Pseudomonas aeruginosa PA14_69010, UPF0149 protein PA14_69010

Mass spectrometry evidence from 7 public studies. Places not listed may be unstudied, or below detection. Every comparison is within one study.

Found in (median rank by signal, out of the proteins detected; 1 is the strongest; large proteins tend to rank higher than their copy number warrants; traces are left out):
* cultured cells: rank 830 of 2400 (6 studies, 620 to 1600)

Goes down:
* 6 h vs 1 h of growth, in Pseudomonas aeruginosa PA14 liquid cultures: 2-fold (n=4)
* 10 h vs 1 h of growth, in Pseudomonas aeruginosa PA14 liquid cultures: 1.9-fold (n=4)